**PA14_36605 – Probable glycosyl hydrolase, Pseudomonas aeruginosa**

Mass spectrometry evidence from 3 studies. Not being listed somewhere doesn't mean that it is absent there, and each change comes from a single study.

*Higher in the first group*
- Pseudomonas aeruginosa PA14 cells grown in metal-replete chemically defined medium; 10 µM calprotectin vs untreated: 1.5x (n=5)
- Pseudomonas aeruginosa PA14 liquid cultures; 10 h vs 1 h of growth: 1.6x (n=4)

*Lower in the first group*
- Pseudomonas aeruginosa UCBPP-PA14 cells in MOPS minimal medium; nutrient-replete growth vs 48 h nitrogen starvation: 4.8x (n=4)